Rhodococcus jostii RHA1 culture supernatant proteins after 3 days in alkaline pretreated lignin liquor versus M9 medium

Rhodococcus jostii RHA1 is a soil actinobacterium with broad aromatic catabolism. It was grown for 3 days either in M9 minimal salts medium or in medium containing alkaline pretreated liquor, the lignin-rich liquid from alkaline pretreatment of plant biomass. Cell-free culture supernatants were compared by label-free LC-MS/MS to see which proteins are released.

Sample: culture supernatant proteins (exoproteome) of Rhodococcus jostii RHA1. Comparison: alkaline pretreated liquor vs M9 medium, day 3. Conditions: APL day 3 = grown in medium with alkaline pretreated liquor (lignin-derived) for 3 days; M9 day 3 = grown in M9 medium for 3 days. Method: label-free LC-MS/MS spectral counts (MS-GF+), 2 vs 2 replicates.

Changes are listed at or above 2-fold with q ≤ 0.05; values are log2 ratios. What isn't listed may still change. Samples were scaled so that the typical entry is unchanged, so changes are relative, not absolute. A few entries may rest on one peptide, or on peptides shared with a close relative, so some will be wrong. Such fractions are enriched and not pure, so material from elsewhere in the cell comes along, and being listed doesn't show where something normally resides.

Of 3970 proteins compared, 81 were higher and 26 lower in “APL day 3” than in “M9 day 3”.

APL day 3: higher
reductase (RHA1_ro05124): +6.3, 2/2 agree; probable nucleoside-diphosphate-sugar epimerase (RHA1_ro02137): +5.7, 2/2 agree; possible Mce family protein (RHA1_ro01967): +5.4, 2/2 agree; alanine dehydrogenase (RHA1_ro04466): +5.4, 2/2 agree; possible membrane transport protein (RHA1_ro04168): +4.6, 2/2 agree; possible 1,4-beta-N-acetylmuramidase (RHA1_ro03526): +4.5, 2/2 agree; Tat pathway signal protein (RHA1_ro02254): +4.4, 2/2 agree; Secreted protein (RHA1_ro02960): +4.4, 2/2 agree; alkyl hydroperoxide reductase subunit F (RHA1_ro03276): +4.3, 2/2 agree; Secretory lipase (RHA1_ro02500): +4.3, 2/2 agree; possible secreted protein (RHA1_ro01125): +4.2, 2/2 agree; possible Mce family protein (RHA1_ro01969): +4.2, 2/2 agree; transcriptional regulator, MarR family (RHA1_ro02433): +4.2, 2/2 agree; possible Mce family protein (RHA1_ro01968): +4.1, 2/2 agree; Secreted protein (RHA1_ro02067): +4.1, 2/2 agree; probable protease (RHA1_ro05481): +4.0, 2/2 agree; transcriptional regulator (RHA1_ro05125): +4.0, 2/2 agree; possible porin protein (RHA1_ro04074): +4.0, 2/2 agree.
probable protein p60 precursor (RHA1_ro01124): +4.0, 2/2 agree; beta-N-acetylhexosaminidase (RHA1_ro05196): +3.9, 2/2 agree; probable serine/threonine protein kinase (RHA1_ro03696): +3.9, 2/2 agree; peptidoglycan glycosyltransferase (RHA1_ro03698): +3.8, 2/2 agree; possible lipoprotein (RHA1_ro05571): +3.7, 2/2 agree; possible conserved lipoprotein (RHA1_ro05113): +3.7, 2/2 agree; possible antigenic 85 complex protein (RHA1_ro05217): +3.6, 2/2 agree; fatty oxidation complex alpha subunit (RHA1_ro04205): +3.5, 2/2 agree; DUF4185 domain-containing protein (RHA1_ro05205): +3.5, 2/2 agree; LGFP repeat-containing protein (RHA1_ro00118): +3.5, 2/2 agree; possible lipase (RHA1_ro07162): +3.4, 2/2 agree; Peptidoglycan recognition protein family domain-containing protein (RHA1_ro04050): +3.4, 2/2 agree; possible lipoprotein (RHA1_ro01420): +3.3, 2/2 agree; SMP-30/Gluconolactonase/LRE-like region domain-containing protein (RHA1_ro05963): +3.2, 2/2 agree; probable cutinase (RHA1_ro00629): +3.2, 2/2 agree; possible lipase (RHA1_ro06108): +3.0, 2/2 agree; DUF218 domain-containing protein (RHA1_ro05676): +2.9, 2/2 agree; probable mycolyltransferase (RHA1_ro04058): +2.9, 2/2 agree.
acetyl-CoA C-acyltransferase (RHA1_ro01340): +2.8, 2/2 agree; probable antigen 85 complex protein (RHA1_ro04060): +2.8, 2/2 agree; penicillin-binding protein (RHA1_ro04315): +2.8, 2/2 agree; Secreted protein (RHA1_ro00149): +2.6, 2/2 agree; possible protease (RHA1_ro05482): +2.6, 2/2 agree; DNA topoisomerase subunit A (RHA1_ro03680): +2.5, 2/2 agree; probable antigen 85 complex protein (RHA1_ro04059): +2.4, 2/2 agree; Lipoprotein (RHA1_ro06039): +2.4, 2/2 agree; possible resuscitation-promoting factor (RHA1_ro04962): +2.2, 2/2 agree; Cutinase (RHA1_ro03719): +2.2, 2/2 agree; possible lipase (RHA1_ro00140): +2.0, 2/2 agree; probable antigen 85 complex protein (RHA1_ro04189): +2.0, 2/2 agree; possible lipoprotein (RHA1_ro02268): +2.0, 2/2 agree; MspA protein (RHA1_ro05626): +1.9, 2/2 agree; Uncharacterized protein (RHA1_ro06188): +1.8, 2/2 agree; Glucose/Sorbosone dehydrogenase domain-containing protein (RHA1_ro05704): +1.7, 2/2 agree; peptidoglycan glycosyltransferase (RHA1_ro03441): +1.7, 2/2 agree.

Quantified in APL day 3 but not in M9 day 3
possible nodulation protein (RHA1_ro05122): 2/2 replicates; CoA synthetase (RHA1_ro05130): 2/2 replicates; Lipid/polyisoprenoid-binding YceI-like domain-containing protein (RHA1_ro05162): 2/2 replicates; Amidohydrolase-related domain-containing protein (RHA1_ro05123): 2/2 replicates; 4-hydroxybenzoate 3-monooxygenase (RHA1_ro02539): 2/2 replicates; possible beta-lactamase (RHA1_ro05611): 2/2 replicates; possible transcriptional regulator (RHA1_ro02138): 2/2 replicates; Zn-dependent alcohol dehydrogenase (RHA1_ro01633): 2/2 replicates.
possible antigenic 85 complex protein (RHA1_ro05431): 2/2 replicates; probable 3-oxoacid CoA-transferase alpha subunit (RHA1_ro01334): 2/2 replicates; NADPH dehydrogenase (RHA1_ro03923): 2/2 replicates; YoaR-like putative peptidoglycan binding domain-containing protein (RHA1_ro05201): 2/2 replicates; Tat pathway signal protein (RHA1_ro02916): 2/2 replicates; protocatechuate dioxygenase beta subunit (RHA1_ro01335): 2/2 replicates; polyphosphate--glucose phosphotransferase (RHA1_ro06824): 2/2 replicates; possible MspA porin (RHA1_ro03127): 2/2 replicates.
possible ABC transporter, ATP-binding component (RHA1_ro02596): 2/2 replicates; DUF1707 domain-containing protein (RHA1_ro03443): 2/2 replicates; possible proteinase (RHA1_ro00584): 2/2 replicates; DUF8020 domain-containing protein (RHA1_ro08569): 2/2 replicates; beta-glucosidase (RHA1_ro01034): 2/2 replicates; Xaa-Pro dipeptidyl-peptidase C-terminal domain-containing protein (RHA1_ro04896): 2/2 replicates; Peptidase (RHA1_ro00676): 2/2 replicates; probable lipase (RHA1_ro08131): 2/2 replicates.
possible 2-nitropropane dioxygenase (RHA1_ro03955): 2/2 replicates; lipase (RHA1_ro10223): 2/2 replicates; UPF0311 protein RHA1_ro10221 (RHA1_ro10221): 2/2 replicates; possible 3-carboxymuconate cyclase (RHA1_ro00661): 2/2 replicates.

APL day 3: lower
hypothetical protein (RHA1_ro00143): -4.1, 2/2 agree; catalase (RHA1_ro05836): -3.6, 2/2 agree; Proteasome subunit alpha (prcA) [Q0SIG0]: -2.9, 2/2 agree; probable acetyl/propionyl-CoA carboxylase alpha subunit (RHA1_ro04222): -2.7, 2/2 agree; Large ribosomal subunit protein uL15 (rplO) [Q0S3F7]: -2.5, 2/2 agree; Large ribosomal subunit protein uL22 (rplV) [Q0S3H1]: -2.5, 2/2 agree; membrane alanyl aminopeptidase (RHA1_ro01382): -2.5, 2/2 agree; Large ribosomal subunit protein bL20 (rplT) [Q0SI47]: -2.4, 2/2 agree; phosphoenolpyruvate carboxykinase (GTP) (RHA1_ro05180): -2.2, 2/2 agree; probable transcriptional regulator, CarD family (RHA1_ro04459): -2.1, 2/2 agree; pyruvate dehydrogenase E1 component (RHA1_ro01197): -2.1, 2/2 agree; Large ribosomal subunit protein uL6 (rplF) [Q0S3G1]: -1.8, 2/2 agree.
transketolase (RHA1_ro07186): -1.8, 2/2 agree; UDP-galactopyranose mutase (RHA1_ro04053): -1.8, 2/2 agree; Large ribosomal subunit protein uL2 (rplB) [Q0S3H3]: -1.6, 2/2 agree; Glucose-6-phosphate isomerase 1 (pgi1) [Q0S539]: -1.5, 2/2 agree.

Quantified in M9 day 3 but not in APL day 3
Uncharacterized protein (RHA1_ro06802): 2/2 replicates; GmrSD restriction endonucleases N-terminal domain-containing protein (RHA1_ro03163): 2/2 replicates; aldehyde dehydrogenase (RHA1_ro02864): 2/2 replicates; possible type II/IV secretion system protein (RHA1_ro10045): 2/2 replicates; probable copper-exporting ATPase (RHA1_ro11210): 2/2 replicates; Flp pilus assembly protein TadB (RHA1_ro10046): 2/2 replicates; MinD-like ATPase involved in chromosome partitioning or flagellar assembly (RHA1_ro10044): 2/2 replicates; NodB homology domain-containing protein (RHA1_ro04520): 2/2 replicates; Deazaflavin-dependent oxidoreductase, nitroreductase family (RHA1_ro00484): 2/2 replicates; Glucose-6-phosphate dehydrogenase assembly protein OpcA (RHA1_ro07183): 2/2 replicates.

Proteins that rise in the liquor are largely secreted or envelope-associated, such as Mce family proteins, Tat-signal and secreted proteins, lipases, antigen 85-like mycolyltransferases and peptidoglycan enzymes. Aromatic enzymes such as 4-hydroxybenzoate 3-monooxygenase also appear. Many of the decreases are ribosomal and central metabolic proteins, and cytoplasmic proteins are lower overall, so these may reflect less cell lysis rather than lower expression.